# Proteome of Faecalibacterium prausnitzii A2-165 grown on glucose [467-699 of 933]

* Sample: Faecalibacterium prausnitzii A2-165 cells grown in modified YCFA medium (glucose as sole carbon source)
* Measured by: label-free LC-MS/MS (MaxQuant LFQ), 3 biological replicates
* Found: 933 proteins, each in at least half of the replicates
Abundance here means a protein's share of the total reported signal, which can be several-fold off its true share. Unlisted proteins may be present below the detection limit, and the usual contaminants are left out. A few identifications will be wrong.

FAEPRAA2165_01135 (AP endonuclease, family 2) [C7H4C2]: 0.033%; def (Peptide deformylase) [C7H5H6]: 0.033%; rimP (Ribosome maturation factor RimP) [C7H6A0]: 0.033%; FAEPRAA2165_02652 (NTP_transf_3 domain-containing protein) [C7H8L0]: 0.032%; FAEPRAA2165_01002 (Uncharacterized protein) [C7H3Y9]: 0.032%; FAEPRAA2165_01315 (Uncharacterized protein) [C7H4U9]: 0.032%; FAEPRAA2165_01935 (Dehydrogenase, FMN-dependent) [C7H6K2]: 0.032%; gyrA (DNA gyrase subunit A) [C7H1V9]: 0.032%; FAEPRAA2165_01422 (Nitroreductase family protein) [C7H552]: 0.031%; FAEPRAA2165_01991 (Addiction module toxin, RelE/StbE family) [C7H6P5]: 0.031%; glgB (1,4-alpha-glucan branching enzyme GlgB) [C7H365]: 0.031%; thrC (Threonine synthase) [C7H7V0]: 0.031%; coaBC (Coenzyme A biosynthesis bifunctional protein CoaBC) [C7H4J4]: 0.031%; rsmA (Ribosomal RNA small subunit methyltransferase A) [C7H504]: 0.031%; clpB (Chaperone protein ClpB) [C7HAW3]: 0.03%; FAEPRAA2165_02931 (Metal-dependent carboxypeptidase) [C7H9D3]: 0.03%; FAEPRAA2165_01220 (Tat pathway signal sequence domain protein) [C7H4K5]: 0.03%; aroF (3-deoxy-7-phosphoheptulonate synthase) [C7H177]: 0.03%; thiI (Probable tRNA sulfurtransferase) [C7H5W9]: 0.03%; FAEPRAA2165_02799 (Glyoxalase family protein) [C7H902]: 0.03%, detected in 2 of 3; FAEPRAA2165_03171 (Uncharacterized protein) [C7HA16]: 0.03%; FAEPRAA2165_01237 (Cof-like hydrolase) [C7H4M2]: 0.029%; FAEPRAA2165_01573 (Radical SAM domain protein) [C7H5K2]: 0.029%; dxs (1-deoxy-D-xylulose-5-phosphate synthase) [C7H7L1]: 0.029%; FAEPRAA2165_01389 (Aldose 1-epimerase) [C7H519]: 0.029%; FAEPRAA2165_01346 (Biotin_lipoyl_2 domain-containing protein) [C7H4X6]: 0.029%; FAEPRAA2165_03176 (ACT domain protein) [C7HA21]: 0.029%; FAEPRAA2165_01520 (Six-Cys-in-45 modification radical SAM protein) [C7H5E9]: 0.029%; FAEPRAA2165_02440 (N-acetylneuraminate lyase) [C7H805]: 0.029%; FAEPRAA2165_00636 (Beta-galactosidase) [C7H2Y8]: 0.029%.
potA (Spermidine/putrescine import ATP-binding protein PotA) [C7H5Q5]: 0.029%; trmB (tRNA (guanine-N(7)-)-methyltransferase) [C7H8K5]: 0.029%; metG (Methionine--tRNA ligase) [C7H627]: 0.028%; rsmG (Ribosomal RNA small subunit methyltransferase G) [C7H1X8]: 0.028%; FAEPRAA2165_03088 (ABC transporter, ATP-binding protein) [C7H9T4]: 0.028%; FAEPRAA2165_02327 (Oxidoreductase, NAD-binding domain protein) [C7H7P2]: 0.028%; FAEPRAA2165_02768 (Kinase, PfkB family) [C7H8X4]: 0.028%; murF (UDP-N-acetylmuramoyl-tripeptide--D-alanyl-D-alanine ligase) [C7H2Y0]: 0.028%; FAEPRAA2165_00706 (Putative ATP synthase F1, gamma subunit) [C7H352]: 0.028%; FAEPRAA2165_01815 (Alpha amylase, catalytic domain protein) [C7H688]: 0.027%; pheT (Phenylalanine--tRNA ligase beta subunit) [C7H3S7]: 0.027%; FAEPRAA2165_01271 (4Fe-4S binding domain protein) [C7H4Q6]: 0.027%; FAEPRAA2165_02578 (UPF0340 protein FAEPRAA2165_02578) [C7H8D8]: 0.027%; FAEPRAA2165_01251 (Uncharacterized protein) [C7H4N6]: 0.027%; FAEPRAA2165_01371 (Peptidase, M23 family) [C7H501]: 0.027%; thiD (Phosphomethylpyrimidine kinase) [C7H3C0]: 0.027%; moaC (Cyclic pyranopterin monophosphate synthase) [C7H4P8]: 0.027%; FAEPRAA2165_00026 (Uncharacterized protein) [C7H188]: 0.027%; FAEPRAA2165_00232 (Serine-type D-Ala-D-Ala carboxypeptidase) [C7H1U2]: 0.027%; FAEPRAA2165_00158 (Uncharacterized protein) [C7H1L9]: 0.027%; FAEPRAA2165_02296 (Putative ribosomal RNA large subunit methyltransferase J) [C7H7L2]: 0.027%; plsX (Phosphate acyltransferase) [C7H9Z6]: 0.026%; FAEPRAA2165_00770 (GHMP kinase, N-terminal domain protein) [C7H3B1]: 0.026%; FAEPRAA2165_00110 (16S rRNA (uracil(1498)-N(3))-methyltransferase) [C7H1H2]: 0.026%; proC (Pyrroline-5-carboxylate reductase) [C7H5J8]: 0.026%; FAEPRAA2165_02489 (Glutamine synthetase) [C7H855]: 0.026%; rsmI (Ribosomal RNA small subunit methyltransferase I) [C7H1T8]: 0.026%; FAEPRAA2165_02267 (DUF2961 domain-containing protein) [C7H7I3]: 0.026%, detected in 2 of 3; FAEPRAA2165_02637 (Histidine kinase) [C7H8J5]: 0.026%; atpC (ATP synthase epsilon chain) [C7H349]: 0.026%.
FAEPRAA2165_01732 (Orn/Lys/Arg decarboxylase, major domain protein) [C7H607]: 0.026%; FAEPRAA2165_00646 (Cof-like hydrolase) [C7H2Z8]: 0.026%; FAEPRAA2165_01213 (ABC transporter, ATP-binding protein) [C7H4J8]: 0.025%; lepA (Elongation factor 4) [C7H2W3]: 0.025%; FAEPRAA2165_01419 (Penicillin-binding protein, transpeptidase domain protein) [C7H549]: 0.025%; ffh (Signal recognition particle protein) [C7H958]: 0.025%; FAEPRAA2165_00278 (Putative phosphoglycolate phosphatase, bacterial) [C7H1Y6]: 0.025%; FAEPRAA2165_01720 (Phosphotransferase enzyme family) [C7H5Z5]: 0.025%; mtnN (5-methylthioadenosine/S-adenosylhomocysteine nucleosidase) [C7H8J9]: 0.025%; FAEPRAA2165_01351 (Uncharacterized protein) [C7H4Y1]: 0.025%; gltA (Glutamate synthase (NADPH), homotetrameric) [C7H373]: 0.025%; engB (Probable GTP-binding protein EngB) [C7H5U2]: 0.025%; FAEPRAA2165_03124 (Uncharacterized protein) [C7H9X0]: 0.024%; FAEPRAA2165_02182 (Iron-sulfur cluster carrier protein) [C7H798]: 0.024%; FAEPRAA2165_02456 (Transcriptional regulator, GntR family) [C7H821]: 0.024%; FAEPRAA2165_00468 (Tat pathway signal sequence domain protein) [C7H2H0]: 0.024%; FAEPRAA2165_01104 (Peptidoglycan TGase) [C7H491]: 0.024%, detected in 2 of 3; FAEPRAA2165_01662 (5'-nucleotidase) [C7H5T8]: 0.024%; FAEPRAA2165_02756 (Pyridine nucleotide-disulfide oxidoreductase) [C7H8W2]: 0.024%; serC (Phosphoserine aminotransferase) [C7H2C5]: 0.024%; FAEPRAA2165_01380 (ABC transporter, ATP-binding protein) [C7H510]: 0.023%; map (Methionine aminopeptidase) [C7H928]: 0.023%; der (GTPase Der) [C7H5Z3]: 0.023%; FAEPRAA2165_01865 (Uncharacterized protein) [C7H6D3]: 0.023%; FAEPRAA2165_03174 (Aminotransferase) [C7HA19]: 0.023%; FAEPRAA2165_03271 (DNA helicase) [C7HAB6]: 0.023%; FAEPRAA2165_01660 (Noncanonical pyrimidine nucleotidase, YjjG family) [C7H5T7]: 0.023%; ecfA (Energy-coupling factor transporter ATP-binding protein EcfA) [C7H8Z3]: 0.023%; FAEPRAA2165_00080 (HTH_16 domain-containing protein) [C7H1E2]: 0.023%; FAEPRAA2165_01216 (SGNH_hydro domain-containing protein) [C7H4K1]: 0.023%.
FAEPRAA2165_00224 (PSP1 C-terminal domain protein) [C7H1T4]: 0.023%; FAEPRAA2165_00640 (Uncharacterized protein) [C7H2Z2]: 0.023%; grpE (Protein GrpE) [C7H8G6]: 0.023%; rnpA (Ribonuclease P protein component) [C7H1W9]: 0.023%; fmt (Methionyl-tRNA formyltransferase) [C7H5H7]: 0.022%; FAEPRAA2165_01723 (Carbohydrate ABC transporter, carbohydrate-binding protein) [C7H5Z8]: 0.022%; FAEPRAA2165_02632 (DUF4015 domain-containing protein) [C7H8J0]: 0.022%; FAEPRAA2165_00218 (Aldose 1-epimerase) [C7H1S8]: 0.022%; uvrA (UvrABC system protein A) [C7H3R3]: 0.022%; FAEPRAA2165_00137 (Tat pathway signal sequence domain protein) [C7H1J9]: 0.022%; FAEPRAA2165_01600 (Uncharacterized protein) [C7H5M9]: 0.022%; FAEPRAA2165_00687 (Renal dipeptidase family protein) [C7H339]: 0.022%; argR (Arginine repressor) [C7H7M3]: 0.022%; FAEPRAA2165_03472 (Hydrolyase, tartrate alpha subunit/fumarate domain protein, Fe-S type) [C7HAW0]: 0.022%; FAEPRAA2165_03492 (Transcriptional regulator, AsnC family) [C7HAX8]: 0.022%; aroB (3-dehydroquinate synthase) [C7H181]: 0.021%; cobB (NAD-dependent protein deacetylase) [C7H517]: 0.021%; purN (Phosphoribosylglycinamide formyltransferase) [C7H4Y9]: 0.021%; FAEPRAA2165_03291 (Uncharacterized protein) [C7HAD6]: 0.021%; FAEPRAA2165_01370 (Cell division protein FtsX) [C7H500]: 0.021%; FAEPRAA2165_02144 (Homoserine dehydrogenase) [C7H761]: 0.021%; rny (Ribonuclease Y) [C7H905]: 0.021%; FAEPRAA2165_00231 (Bacterial transferase hexapeptide repeat protein) [C7H1U1]: 0.021%; murA (UDP-N-acetylglucosamine 1-carboxyvinyltransferase) [C7HAT0]: 0.021%; FAEPRAA2165_02294 (Divergent PAP2 family) [C7H7L0]: 0.021%; dnaJ (Chaperone protein DnaJ) [C7H8G4]: 0.021%; pdxB (2-oxoglutarate reductase) [C7H2C6]: 0.021%; hslO (33 kDa chaperonin) [C7H5U4]: 0.021%; FAEPRAA2165_03468 (Iron dependent repressor DNA binding domain protein) [C7HAV6]: 0.02%; FAEPRAA2165_03026 (Bacterial group 2 Ig-like protein) [C7H9M4]: 0.02%, detected in 2 of 3.
gmk (Guanylate kinase) [C7H5H4]: 0.02%; FAEPRAA2165_00385 (Resolvase, N-terminal domain protein) [C7H290]: 0.02%; FAEPRAA2165_01937 (Pseudouridine synthase, RluA family) [C7H6K4]: 0.02%; FAEPRAA2165_01964 (Phosphoribulokinase/uridine kinase family protein) [C7H6N1]: 0.02%; FAEPRAA2165_01378 (ABC transporter, permease protein) [C7H508]: 0.02%; FAEPRAA2165_00499 (Uncharacterized protein) [C7H2K1]: 0.02%; galE (UDP-glucose 4-epimerase) [C7H1S6]: 0.02%; FAEPRAA2165_03184 (PC4 domain-containing protein) [C7HA29]: 0.019%; pheS (Phenylalanine--tRNA ligase alpha subunit) [C7H3S8]: 0.019%; FAEPRAA2165_02683 (Flavodoxin) [C7H8P1]: 0.019%; FAEPRAA2165_03030 (Chaperone protein DnaK) [C7H9M9]: 0.019%; FAEPRAA2165_01050 (EDD domain protein, DegV family) [C7H438]: 0.019%; FAEPRAA2165_02513 (Transcriptional regulator, Rrf2 family) [C7H878]: 0.019%; FAEPRAA2165_00688 (NlpC/P60 family protein) [C7H340]: 0.019%; FAEPRAA2165_03471 (Hydrolyase, tartrate beta subunit/fumarate domain protein, Fe-S type) [C7HAV9]: 0.019%; thrB (Homoserine kinase) [C7H760]: 0.019%; FAEPRAA2165_02853 (UPF0109 protein FAEPRAA2165_02853) [C7H956]: 0.019%; FAEPRAA2165_00761 (ATPase/histidine kinase/DNA gyrase B/HSP90 domain protein) [C7H3A2]: 0.019%; FAEPRAA2165_01850 (Transcriptional regulator, GntR family) [C7H6B8]: 0.019%; FAEPRAA2165_01590 (2Fe-2S iron-sulfur cluster-binding domain protein) [C7H5L9]: 0.019%, detected in 2 of 3; murG (UDP-N-acetylglucosamine--N-acetylmuramyl-(pentapeptide) pyrophosphoryl-undecaprenol N-acetylglucosamine transferase) [C7H2X7]: 0.019%; FAEPRAA2165_01656 (HAD hydrolase, family IA, variant 1) [C7H5T2]: 0.019%; FAEPRAA2165_00963 (Cell envelope-like function transcriptional attenuator common domain protein) [C7H3V0]: 0.018%; FAEPRAA2165_01535 (Pseudouridine synthase) [C7H5G4]: 0.018%; smpB (SsrA-binding protein) [C7H3S5]: 0.018%; purF (Amidophosphoribosyltransferase) [C7H4Y7]: 0.018%; FAEPRAA2165_02791 (Methyltrans_SAM domain-containing protein) [C7H8Z5]: 0.018%; tsaD (tRNA N6-adenosine threonylcarbamoyltransferase) [C7H3Z3]: 0.018%; FAEPRAA2165_02567 (HNH endonuclease domain protein) [C7H8C7]: 0.018%; FAEPRAA2165_01067 (Efflux ABC transporter, permease protein) [C7H454]: 0.018%.
FAEPRAA2165_00262 (Membrane protein insertase, YidC/Oxa1 family) [C7H1X2]: 0.018%; FAEPRAA2165_03443 (Kinase, PfkB family) [C7HAT4]: 0.018%; FAEPRAA2165_01347 (Bacterial group 2 Ig-like protein) [C7H4X7]: 0.018%; sdaAA (L-serine dehydratase) [C7H1R9]: 0.017%; FAEPRAA2165_03195 (Phospholipase, patatin family) [C7HA40]: 0.017%; FAEPRAA2165_00244 (Hydrolase, NUDIX family) [C7H1V5]: 0.017%; FAEPRAA2165_01436 (Resolvase, N-terminal domain protein) [C7H566]: 0.017%; FAEPRAA2165_02485 (Uncharacterized protein) [C7H850]: 0.017%; FAEPRAA2165_01100 (SAF domain protein) [C7H487]: 0.017%; FAEPRAA2165_02384 (Uncharacterized protein) [C7H7U9]: 0.017%; FAEPRAA2165_01522 (Glycosyltransferase, group 1 family protein) [C7H5F1]: 0.017%; FAEPRAA2165_02600 (Ricin-type beta-trefoil lectin domain protein) [C7H8G0]: 0.017%; stp (Serine/threonine phosphatase stp) [C7H5I0]: 0.017%; asnA (Aspartate--ammonia ligase) [C7H909]: 0.017%; FAEPRAA2165_00220 (PD-(D/E)XK nuclease family transposase) [C7H1T0]: 0.017%; FAEPRAA2165_01703 (Pyridoxal kinase) [C7H5X9]: 0.017%; FAEPRAA2165_02969 (Uncharacterized protein) [C7H9G7]: 0.017%; ftsY (Signal recognition particle receptor FtsY) [C7H5U8]: 0.017%; FAEPRAA2165_01065 (ABC transporter, ATP-binding protein) [C7H453]: 0.017%; FAEPRAA2165_02117 (HTH_16 domain-containing protein) [C7H734]: 0.017%; FAEPRAA2165_01310 (Carboxylic ester hydrolase) [C7H4U4]: 0.017%, detected in 2 of 3; pgsA (CDP-diacylglycerol--glycerol-3-phosphate 3-phosphatidyltransferase) [C7H911]: 0.017%; FAEPRAA2165_01423 (Uncharacterized protein) [C7H553]: 0.017%; FAEPRAA2165_03087 (ABC transporter, permease protein) [C7H9T3]: 0.016%; FAEPRAA2165_02419 (ABC transporter, ATP-binding protein) [C7H7Y4]: 0.016%; FAEPRAA2165_00125 (Thioesterase family protein) [C7H1I7]: 0.016%, detected in 2 of 3; FAEPRAA2165_02654 (Ribose/Galactose Isomerase) [C7H8L2]: 0.016%; ruvB (Holliday junction ATP-dependent DNA helicase RuvB) [C7H8Z6]: 0.016%; FAEPRAA2165_00501 (Serine-type D-Ala-D-Ala carboxypeptidase) [C7H2K2]: 0.016%; ddl (D-alanine--D-alanine ligase) [C7H403]: 0.016%.
FAEPRAA2165_02208 (Peptidase M16 inactive domain protein) [C7H7C4]: 0.016%; FAEPRAA2165_00283 (TrkA N-terminal domain protein) [C7H1Z0]: 0.016%; FAEPRAA2165_00184 (HAD hydrolase, family IA, variant 3) [C7H1P5]: 0.016%; FAEPRAA2165_03353 (RecF/RecN/SMC N-terminal domain protein) [C7HAN8]: 0.016%; mutS2 (Endonuclease MutS2) [C7H7Q0]: 0.016%; FAEPRAA2165_00804 (Beta-galactosidase) [C7H3E5]: 0.016%; FAEPRAA2165_00323 (UPF0145 protein FAEPRAA2165_00323) [C7H229]: 0.016%; FAEPRAA2165_01836 (Uncharacterized protein) [C7H6A4]: 0.016%; FAEPRAA2165_03130 (Ser/Thr phosphatase family protein) [C7H9X6]: 0.016%; FAEPRAA2165_00667 (Uncharacterized protein) [C7H319]: 0.016%; FAEPRAA2165_02298 (Streptomycin adenylyltransferase) [C7H7L4]: 0.015%; FAEPRAA2165_03283 (FtsK/SpoIIIE family protein) [C7HAC8]: 0.015%; FAEPRAA2165_00368 (Sigma-70 region 2) [C7H274]: 0.015%; rdgB (dITP/XTP pyrophosphatase) [C7H5U9]: 0.015%; FAEPRAA2165_00175 (Uncharacterized protein) [C7H1N6]: 0.015%; FAEPRAA2165_02207 (Peptidase M16 inactive domain protein) [C7H7C3]: 0.015%; mreC (Cell shape-determining protein MreC) [C7H547]: 0.015%; FAEPRAA2165_02980 (ABC transporter, ATP-binding protein) [C7H9H8]: 0.015%; FAEPRAA2165_00325 (DEAD/DEAH box helicase) [C7H231]: 0.015%; prfC (Peptide chain release factor 3) [C7H167]: 0.015%; FAEPRAA2165_02392 (Radical SAM domain protein) [C7H7V7]: 0.015%; FAEPRAA2165_00022 (Uncharacterized protein) [C7H184]: 0.015%; FAEPRAA2165_03008 (ABC transporter, ATP-binding protein) [C7H9K6]: 0.015%, detected in 2 of 3; FAEPRAA2165_00516 (Peptidase, M23 family) [C7H2L8]: 0.015%; FAEPRAA2165_00272 (HTH_ParB domain-containing protein) [C7H1Y2]: 0.015%; FAEPRAA2165_01446 (von Willebrand factor type A domain protein) [C7H576]: 0.015%; FAEPRAA2165_01941 (Histidine triad domain protein) [C7H6K8]: 0.015%; FAEPRAA2165_02579 (Pyridoxal phosphate homeostasis protein) [C7H8D9]: 0.015%; FAEPRAA2165_01072 (Tat pathway signal sequence domain protein) [C7H459]: 0.015%; FAEPRAA2165_00658 (Beta-eliminating lyase) [C7H310]: 0.014%.
polA (DNA-directed DNA polymerase) [C7H3Z2]: 0.014%; FAEPRAA2165_02912 (Iron transport-associated domain protein) [C7H9B5]: 0.014%; galT (Galactose-1-phosphate uridylyltransferase) [C7H3B2]: 0.014%; FAEPRAA2165_01269 (Uncharacterized protein) [C7H4Q4]: 0.014%; FAEPRAA2165_03477 (SpoIID/LytB domain protein) [C7HAW5]: 0.014%; FAEPRAA2165_01543 (TIGR00255 family protein) [C7H5H2]: 0.014%; FAEPRAA2165_01984 (Uncharacterized protein) [C7H6N8]: 0.014%; FAEPRAA2165_01835 (DUF448 domain-containing protein) [C7H6A3]: 0.014%; FAEPRAA2165_01200 (Fic family protein) [C7H4I6]: 0.014%; FAEPRAA2165_01864 (Uncharacterized protein) [C7H6D2]: 0.014%; rpe (Ribulose-phosphate 3-epimerase) [C7H8J4]: 0.013%; FAEPRAA2165_00138 (ATPase/histidine kinase/DNA gyrase B/HSP90 domain protein) [C7H1K0]: 0.013%, detected in 2 of 3; FAEPRAA2165_00817 (Site-specific DNA-methyltransferase (adenine-specific)) [C7H3F8]: 0.013%; dut (Deoxyuridine 5-triphosphate nucleotidohydrolase) [C7H543]: 0.013%; FAEPRAA2165_02141 (Aconitase family protein) [C7H758]: 0.013%; FAEPRAA2165_00449 (Nucleotidyltransferase substrate-binding family protein) [C7H2F2]: 0.013%; FAEPRAA2165_02580 (ABC transporter, ATP-binding protein) [C7H8E0]: 0.013%; FAEPRAA2165_02420 (ABC transporter transmembrane region) [C7H7Y5]: 0.013%; FAEPRAA2165_00474 (DNA-binding helix-turn-helix protein) [C7H2H6]: 0.013%; pfp (Pyrophosphate--fructose 6-phosphate 1-phosphotransferase) [C7H841]: 0.013%; FAEPRAA2165_01591 (Aldehyde oxidase and xanthine dehydrogenase, molybdopterin binding domain protein) [C7H5M0]: 0.013%; rlmN (Probable dual-specificity RNA methyltransferase RlmN) [C7H5H9]: 0.013%; FAEPRAA2165_01046 (Peptidase M16 inactive domain protein) [C7H433]: 0.013%.